**Plasmodium falciparum Vacuolar protein sorting-associated protein 4 (PF3D7_1457500)**

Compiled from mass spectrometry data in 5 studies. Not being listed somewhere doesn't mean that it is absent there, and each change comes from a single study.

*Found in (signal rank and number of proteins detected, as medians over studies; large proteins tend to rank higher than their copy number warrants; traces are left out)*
- stage V gametocytes  #980 of 2300 (1 study)
- asexual blood stage (Plasmodium falciparum with Homo sapiens)  #2000 of 5900 (1 study)
- cultured cells (Plasmodium falciparum with Homo sapiens)  #1400 of 2500 (1 study)
- cultured cells  #1800 of 3800 (2 studies, 1300 to 2200)
- gametocytes  #2000 of 4300 (1 study)